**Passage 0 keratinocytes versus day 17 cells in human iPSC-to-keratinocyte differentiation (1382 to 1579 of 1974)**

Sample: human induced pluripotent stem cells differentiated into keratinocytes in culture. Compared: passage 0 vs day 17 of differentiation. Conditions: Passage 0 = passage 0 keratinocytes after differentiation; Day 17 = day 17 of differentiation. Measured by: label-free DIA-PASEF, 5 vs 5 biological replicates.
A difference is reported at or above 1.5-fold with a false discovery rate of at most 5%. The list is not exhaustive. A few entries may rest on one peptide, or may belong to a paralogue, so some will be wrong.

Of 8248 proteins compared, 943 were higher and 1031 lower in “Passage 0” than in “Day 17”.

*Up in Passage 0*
• ACTG2 Actin, gamma-enteric smooth muscle [P63267]  1.7-fold, q=0.002
• RAD9A Cell cycle checkpoint control protein RAD9A [Q99638]  1.7-fold, q=0.02
• EXOG Nuclease EXOG, mitochondrial [Q9Y2C4]  1.7-fold, q=0.03
• EVA1A Protein eva-1 homolog A [Q9H8M9]  1.7-fold, q=0.05
• SERBP1 SERPINE1 mRNA-binding protein 1 [Q8NC51]  1.7-fold, q=0.0008
• KNTC1 Kinetochore-associated protein 1 [P50748]  1.7-fold, q=0.0005
• POLDIP3 Polymerase delta-interacting protein 3 [Q9BY77]  1.7-fold, q=0.001
• PSMD10 26S proteasome non-ATPase regulatory subunit 10 [O75832]  1.7-fold, q=0.04
• UIMC1 BRCA1-A complex subunit RAP80 [Q96RL1]  1.7-fold, q=0.007
• TFDP1 Transcription factor Dp-1 [Q14186]  1.7-fold, q=0.03
• CRELD2 Protein disulfide isomerase CRELD2 [Q6UXH1]  1.7-fold, q=0.02
• RRP1B Ribosomal RNA processing protein 1 homolog B [Q14684]  1.7-fold, q=0.0008
• YEATS4 YEATS domain-containing protein 4 [O95619]  1.7-fold, q=0.004
• BAG2 BAG family molecular chaperone regulator 2 [O95816]  1.7-fold, q=0.004
• COL6A2 Collagen alpha-2(VI) chain [P12110]  1.7-fold, q=0.004
• MCM4 DNA replication licensing factor MCM4 [P33991]  1.7-fold, q=0.0005
• RNASEH2A Ribonuclease H2 subunit A [O75792]  1.7-fold, q=0.002
• TTC4 Tetratricopeptide repeat protein 4 [O95801]  1.7-fold, q=0.004
• MBD4 Methyl-CpG-binding domain protein 4 [O95243]  1.7-fold, q=0.04
• SEPTIN10 Septin-10 [Q9P0V9]  1.7-fold, q=0.001
• EPG5 Ectopic P granules protein 5 homolog [Q9HCE0]  1.7-fold, q=0.002
• MCM3 DNA replication licensing factor MCM3 [P25205]  1.7-fold, q=0.0007
• ABCC1 Multidrug resistance-associated protein 1 [P33527]  1.7-fold, q=0.0006
• DDX31 ATP-dependent DNA helicase DDX31 [Q9H8H2]  1.7-fold, q=0.001
• PLEKHM2 Pleckstrin homology domain-containing family M member 2 [Q8IWE5]  1.7-fold, q=0.006
• ASF1A Histone chaperone ASF1A [Q9Y294]  1.7-fold, q=0.01
• NOP53 Ribosome biogenesis protein NOP53 [Q9NZM5]  1.7-fold, q=0.006
• UBP1 Upstream-binding protein 1 [Q9NZI7]  1.7-fold, q=0.002
• TERF2IP Telomeric repeat-binding factor 2-interacting protein 1 [Q9NYB0]  1.7-fold, q=0.006
• R3HDM2 R3H domain-containing protein 2 [Q9Y2K5]  1.7-fold, q=0.006
• NCOA6 Nuclear receptor coactivator 6 [Q14686]  1.7-fold, q=0.01
• RTP5 Receptor-transporting protein 5 [Q14D33]  1.7-fold, q=0.01
• SEMA4B Semaphorin-4B [Q9NPR2]  1.7-fold, q=0.03
• TRIP6 Thyroid receptor-interacting protein 6 [Q15654]  1.7-fold, q=0.001
• DZIP3 E3 ubiquitin-protein ligase DZIP3 [Q86Y13]  1.7-fold, q=0.04
• SNX17 Sorting nexin-17 [Q15036]  1.7-fold, q=0.003
• COMMD1 COMM domain-containing protein 1 [Q8N668]  1.7-fold, q=0.001
• HAUS2 HAUS augmin-like complex subunit 2 [Q9NVX0]  1.7-fold, q=0.02
• ASF1B Histone chaperone ASF1B [Q9NVP2]  1.7-fold, q=0.03
• POM121C Nuclear envelope pore membrane protein POM 121C [A8CG34]  1.7-fold, q=0.003
• GSTA1/GSTA2 Glutathione S-transferase A1 [P08263]  1.7-fold, q=0.02
• TRIP13 Pachytene checkpoint protein 2 homolog [Q15645]  1.7-fold, q=0.0004
• FAM83G Protein FAM83G [A6ND36]  1.7-fold, q=0.009
• TPM2 Tropomyosin beta chain [P07951]  1.7-fold, q=0.006
• LMCD1 LIM and cysteine-rich domains protein 1 [Q9NZU5]  1.7-fold, q=0.004
• RNF31 E3 ubiquitin-protein ligase RNF31 [Q96EP0]  1.7-fold, q=0.0006
• SCLY Selenocysteine lyase [Q96I15]  1.7-fold, q=0.001
• PRRC2A Protein PRRC2A [P48634]  1.7-fold, q=0.001
• SURF6 Surfeit locus protein 6 [O75683]  1.7-fold, q=0.05
• PSMB10 Proteasome subunit beta type-10 [P40306]  1.7-fold, q=0.004
• MRPL55 Large ribosomal subunit protein mL55 [Q7Z7F7]  1.6-fold, q=0.0005
• TSR3 18S rRNA aminocarboxypropyltransferase [Q9UJK0]  1.6-fold, q=0.008
• MAP3K6 Mitogen-activated protein kinase kinase kinase 6 [O95382]  1.6-fold, q=0.006
• NOPCHAP1 NOP protein chaperone 1 [Q8N5I9]  1.6-fold, q=0.02
• FPGS Folylpolyglutamate synthase, mitochondrial [Q05932]  1.6-fold, q=0.02
• MAP7D3 MAP7 domain-containing protein 3 [Q8IWC1]  1.6-fold, q=0.01
• ZNF580 Zinc finger protein 580 [Q9UK33]  1.6-fold, q=0.03
• GINS1 DNA replication complex GINS protein PSF1 [Q14691]  1.6-fold, q=0.0009
• NOP14 Nucleolar protein 14 [P78316]  1.6-fold, q=0.0007
• GNL2 Nucleolar GTP-binding protein 2 [Q13823]  1.6-fold, q=0.0004
• FTSJ1 tRNA (cytidine(32)/guanosine(34)-2'-O)-methyltransferase [Q9UET6]  1.6-fold, q=0.0007
• MAST3 Microtubule-associated serine/threonine-protein kinase 3 [O60307]  1.6-fold, q=0.02
• WDFY1 WD repeat and FYVE domain-containing protein 1 [Q8IWB7]  1.6-fold, q=0.005
• STYX Serine/threonine/tyrosine-interacting protein [Q8WUJ0]  1.6-fold, q=0.005
• PRTFDC1 Phosphoribosyltransferase domain-containing protein 1 [Q9NRG1]  1.6-fold, q=0.02
• PES1 Pescadillo homolog [O00541]  1.6-fold, q=0.0004
• FLVCR1 Choline/ethanolamine transporter FLVCR1 [Q9Y5Y0]  1.6-fold, q=0.004
• CKS1B Cyclin-dependent kinases regulatory subunit 1 [P61024]  1.6-fold, q=0.02
• UTP20 Small subunit processome component 20 homolog [O75691]  1.6-fold, q=0.002
• GMDS GDP-mannose 4,6 dehydratase [O60547]  1.6-fold, q=0.002
• NOL8 Nucleolar protein 8 [Q76FK4]  1.6-fold, q=0.01
• TGM1 Protein-glutamine gamma-glutamyltransferase K [P22735]  1.6-fold, q=0.01
• LAMP3 Lysosome-associated membrane glycoprotein 3 [Q9UQV4]  1.6-fold, q=0.004
• EDRF1 Erythroid differentiation-related factor 1 [Q3B7T1]  1.6-fold, q=0.006
• MAP4K5 Mitogen-activated protein kinase kinase kinase kinase 5 [Q9Y4K4]  1.6-fold, q=0.0008
• PTPN13 Tyrosine-protein phosphatase non-receptor type 13 [Q12923]  1.6-fold, q=0.001
• TUFT1 Tuftelin [Q9NNX1]  1.6-fold, q=0.03
• MICAL3 [F-actin]-monooxygenase MICAL3 [Q7RTP6]  1.6-fold, q=0.005
• GPRASP2 G-protein coupled receptor-associated sorting protein 2 [Q96D09]  1.6-fold, q=0.02
• EMG1 Ribosomal RNA small subunit methyltransferase NEP1 [Q92979]  1.6-fold, q=0.0005
• MANBAL Protein MANBAL [Q9NQG1]  1.6-fold, q=0.03
• LENG9 Leukocyte receptor cluster member 9 [Q96B70]  1.6-fold, q=0.007
• NOL7 U3 small nucleolar RNA-associated protein NOL7 [Q9UMY1]  1.6-fold, q=0.001
• SIPA1L3 Signal-induced proliferation-associated 1-like protein 3 [O60292]  1.6-fold, q=0.007
• PRIM1 DNA primase small subunit [P49642]  1.6-fold, q=0.01
• LIMD2 LIM domain-containing protein 2 [Q9BT23]  1.6-fold, q=0.03
• SH3D19 SH3 domain-containing protein 19 [Q5HYK7]  1.6-fold, q=0.0008
• AARSD1 Alanyl-tRNA editing protein Aarsd1 [Q9BTE6]  1.6-fold, q=0.0004
• CAMSAP1 Calmodulin-regulated spectrin-associated protein 1 [Q5T5Y3]  1.6-fold, q=0.001
• CSTF2T Cleavage stimulation factor subunit 2 tau variant [Q9H0L4]  1.6-fold, q=0.004
• TNRC6A Trinucleotide repeat-containing gene 6A protein [Q8NDV7]  1.6-fold, q=0.004
• GRB10 Growth factor receptor-bound protein 10 [Q13322]  1.6-fold, q=0.01
• LZTR1 Leucine-zipper-like transcriptional regulator 1 [Q8N653]  1.6-fold, q=0.004
• BUD23 18S rRNA (guanine-N(7))-methyltransferase [O43709]  1.6-fold, q=0.003
• LANCL1 Glutathione S-transferase LANCL1 [O43813]  1.6-fold, q=0.0008
• HSPH1 Heat shock protein 105 kDa [Q92598]  1.6-fold, q=0.0009
• UBE2F NEDD8-conjugating enzyme UBE2F [Q969M7]  1.6-fold, q=0.03
• SDK1 Protein sidekick-1 [Q7Z5N4]  1.6-fold, q=0.005
• TH Tyrosine 3-monooxygenase [P07101]  1.6-fold, q=0.01

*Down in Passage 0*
• PLEKHG4B Pleckstrin homology domain-containing family G member 4B [Q96PX9]  1.7-fold, q=0.04
• CARD11 Caspase recruitment domain-containing protein 11 [Q9BXL7]  1.7-fold, q=0.003
• PGM2L1 Glucose 1,6-bisphosphate synthase [Q6PCE3]  1.7-fold, q=0.001
• COX4I1 Cytochrome c oxidase subunit 4 isoform 1, mitochondrial [P13073]  1.7-fold, q=0.002
• HIC2 Hypermethylated in cancer 2 protein [Q96JB3]  1.7-fold, q=0.0007
• PPIP5K2 Inositol hexakisphosphate and diphosphoinositol-pentakisphosphate kinase 2 [O43314]  1.7-fold, q=0.0009
• TJP2 Tight junction protein 2 [Q9UDY2]  1.7-fold, q=0.001
• BDH2 Dehydrogenase/reductase SDR family member 6 [Q9BUT1]  1.7-fold, q=0.0006
• AFDN Afadin [P55196]  1.7-fold, q=0.002
• ZKSCAN4 Zinc finger protein with KRAB and SCAN domains 4 [Q969J2]  1.7-fold, q=0.01
• GCDH Glutaryl-CoA dehydrogenase, mitochondrial [Q92947]  1.7-fold, q=0.003
• D2HGDH D-2-hydroxyglutarate dehydrogenase, mitochondrial [Q8N465]  1.7-fold, q=0.009
• SH3BGRL2 SH3 domain-binding glutamic acid-rich-like protein 2 [Q9UJC5]  1.7-fold, q=0.02
• PLAU Urokinase-type plasminogen activator [P00749]  1.7-fold, q=0.004
• TOM1L2 TOM1-like protein 2 [Q6ZVM7]  1.7-fold, q=0.005
• ARF5 ADP-ribosylation factor 5 [P84085]  1.7-fold, q=0.02
• ARRB1 Beta-arrestin-1 [P49407]  1.7-fold, q=0.0008
• RNF13 E3 ubiquitin-protein ligase RNF13 [O43567]  1.7-fold, q=0.002
• SLC35B2 Adenosine 3'-phospho 5'-phosphosulfate transporter 1 [Q8TB61]  1.7-fold, q=0.003
• IQGAP1 Ras GTPase-activating-like protein IQGAP1 [P46940]  1.7-fold, q=0.0004
• GRPEL1 GrpE protein homolog 1, mitochondrial [Q9HAV7]  1.7-fold, q=0.0005
• NEK3 Serine/threonine-protein kinase Nek3 [P51956]  1.7-fold, q=0.006
• TPM3 Tropomyosin alpha-3 chain [P06753]  1.7-fold, q=0.02
• PLEKHG6 Pleckstrin homology domain-containing family G member 6 [Q3KR16]  1.7-fold, q=0.002
• PCTP Phosphatidylcholine transfer protein [Q9UKL6]  1.7-fold, q=0.004
• PDXDC1 Pyridoxal-dependent decarboxylase domain-containing protein 1 [Q6P996]  1.7-fold, q=0.0005
• SERPINB1 Leukocyte elastase inhibitor [P30740]  1.7-fold, q=0.0008
• CYB5R1 NADH-cytochrome b5 reductase 1 [Q9UHQ9]  1.7-fold, q=0.0005
• ERBB3 Receptor tyrosine-protein kinase erbB-3 [P21860]  1.7-fold, q=0.04
• LMTK2 Serine/threonine-protein kinase LMTK2 [Q8IWU2]  1.7-fold, q=0.01
• H2AC4/H2AC25 Histone H2A type 1-B/E [P04908]  1.7-fold, q=0.02
• ACP2 Lysosomal acid phosphatase [P11117]  1.7-fold, q=0.0007
• BST1 ADP-ribosyl cyclase/cyclic ADP-ribose hydrolase 2 [Q10588]  1.7-fold, q=0.01
• DRAM2 DNA damage-regulated autophagy modulator protein 2 [Q6UX65]  1.7-fold, q=0.01
• USP6NL USP6 N-terminal-like protein [Q92738]  1.7-fold, q=0.008
• DDI2 Protein DDI1 homolog 2 [Q5TDH0]  1.7-fold, q=0.001
• GALM Galactose mutarotase [Q96C23]  1.7-fold, q=0.002
• EVPL Envoplakin [Q92817]  1.7-fold, q=0.01
• KRAS GTPase KRas [P01116]  1.7-fold, q=0.001
• TMC4 Voltage-gated chloride channel TMC4 [Q7Z404]  1.7-fold, q=0.04
• DNMT3B DNA (cytosine-5)-methyltransferase 3B [Q9UBC3]  1.7-fold, q=0.004
• TSPAN3 Tetraspanin-3 [O60637]  1.7-fold, q=0.007
• GLOD4 Glyoxalase domain-containing protein 4 [Q9HC38]  1.7-fold, q=0.0008
• ENO2 Gamma-enolase [P09104]  1.7-fold, q=0.007
• SYNJ2 Synaptojanin-2 [O15056]  1.7-fold, q=0.02
• HMGB2 High mobility group protein B2 [P26583]  1.7-fold, q=0.003
• TENM3 Teneurin-3 [Q9P273]  1.7-fold, q=0.004
• GHITM Growth hormone-inducible transmembrane protein [Q9H3K2]  1.7-fold, q=0.02
• ABCD1 ATP-binding cassette sub-family D member 1 [P33897]  1.7-fold, q=0.001
• KIDINS220 Kinase D-interacting substrate of 220 kDa [Q9ULH0]  1.7-fold, q=0.0006
• SLC12A9 Solute carrier family 12 member 9 [Q9BXP2]  1.7-fold, q=0.0005
• ANXA2 Annexin A2 [P07355]  1.7-fold, q=0.01
• SPPL2A Signal peptide peptidase-like 2A [Q8TCT8]  1.7-fold, q=0.005
• RAB25 Ras-related protein Rab-25 [P57735]  1.7-fold, q=0.0007
• TXNRD1 Thioredoxin reductase 1, cytoplasmic [Q16881]  1.7-fold, q=0.001
• AADAT Kynurenine/alpha-aminoadipate aminotransferase, mitochondrial [Q8N5Z0]  1.7-fold, q=0.02
• MFN1 Mitofusin-1 [Q8IWA4]  1.7-fold, q=0.0004
• ZNF146 Zinc finger protein OZF [Q15072]  1.7-fold, q=0.007
• SNX8 Sorting nexin-8 [Q9Y5X2]  1.7-fold, q=0.008
• NOTCH3 Neurogenic locus notch homolog protein 3 [Q9UM47]  1.7-fold, q=0.002
• B4GAT1 Beta-1,4-glucuronyltransferase 1 [O43505]  1.7-fold, q=0.03
• PEA15 Astrocytic phosphoprotein PEA-15 [Q15121]  1.7-fold, q=0.03
• CERS2 Ceramide synthase 2 [Q96G23]  1.7-fold, q=0.003
• NAT14 Probable N-acetyltransferase 14 [Q8WUY8]  1.7-fold, q=0.001
• MAGED2 Melanoma-associated antigen D2 [Q9UNF1]  1.7-fold, q=0.007
• NSUN4 5-cytosine rRNA methyltransferase NSUN4 [Q96CB9]  1.7-fold, q=0.03
• MYH15 Myosin-15 [Q9Y2K3]  1.7-fold, q=0.02
• ARID3A AT-rich interactive domain-containing protein 3A [Q99856]  1.7-fold, q=0.001
• YBEY Endoribonuclease YbeY [P58557]  1.7-fold, q=0.02
• TMCC3 Transmembrane and coiled-coil domain protein 3 [Q9ULS5]  1.7-fold, q=0.04
• UCHL1 Ubiquitin carboxyl-terminal hydrolase isozyme L1 [P09936]  1.7-fold, q=0.01
• MAN2B1 Lysosomal alpha-mannosidase [O00754]  1.7-fold, q=0.0007
• MAGT1 Dolichyl-diphosphooligosaccharide--protein glycosyltransferase subunit MAGT1 [Q9H0U3]  1.7-fold, q=0.002
• TSKU Tsukushi [Q8WUA8]  1.7-fold, q=0.003
• SLC41A3 Solute carrier family 41 member 3 [Q96GZ6]  1.7-fold, q=0.008
• SET Protein SET [Q01105]  1.7-fold, q=0.002
• ST13 Hsc70-interacting protein [P50502]  1.7-fold, q=0.003
• HSD17B11 Estradiol 17-beta-dehydrogenase 11 [Q8NBQ5]  1.7-fold, q=0.002
• VWA1 von Willebrand factor A domain-containing protein 1 [Q6PCB0]  1.7-fold, q=0.04
• ARF4 ADP-ribosylation factor 4 [P18085]  1.6-fold, q=0.002
• FCGRT IgG receptor FcRn large subunit p51 [P55899]  1.6-fold, q=0.008
• SDHB Succinate dehydrogenase [ubiquinone] iron-sulfur subunit, mitochondrial [P21912]  1.6-fold, q=0.004
• MRPS15 Small ribosomal subunit protein uS15m [P82914]  1.6-fold, q=0.003
• SLC25A1 Tricarboxylate transport protein, mitochondrial [P53007]  1.6-fold, q=0.007
• ASH2L Set1/Ash2 histone methyltransferase complex subunit ASH2 [Q9UBL3]  1.6-fold, q=0.0007
• ATP5PO ATP synthase peripheral stalk subunit OSCP, mitochondrial [P48047]  1.6-fold, q=0.01
• ANKMY2 Ankyrin repeat and MYND domain-containing protein 2 [Q8IV38]  1.6-fold, q=0.008
• GSR Glutathione reductase, mitochondrial [P00390]  1.6-fold, q=0.001
• NT5C2 Cytosolic purine 5'-nucleotidase [P49902]  1.6-fold, q=0.0004
• RPS6KA3 Ribosomal protein S6 kinase alpha-3 [P51812]  1.6-fold, q=0.002
• NSF Vesicle-fusing ATPase [P46459]  1.6-fold, q=0.0007
• KRT73 Keratin, type II cytoskeletal 73 [Q86Y46]  1.6-fold, q=0.02
• NR2F6 Nuclear receptor subfamily 2 group F member 6 [P10588]  1.6-fold, q=0.005
• TPRG1L Tumor protein p63-regulated gene 1-like protein [Q5T0D9]  1.6-fold, q=0.001
• KCTD1 BTB/POZ domain-containing protein KCTD1 [Q719H9]  1.6-fold, q=0.004
• RRAGA Ras-related GTP-binding protein A [Q7L523]  1.6-fold, q=0.0008
• ARID3B AT-rich interactive domain-containing protein 3B [Q8IVW6]  1.6-fold, q=0.004
• NAAA N-acylethanolamine-hydrolyzing acid amidase [Q02083]  1.6-fold, q=0.005
• GLUD1 Glutamate dehydrogenase 1, mitochondrial [P00367]  1.6-fold, q=0.0008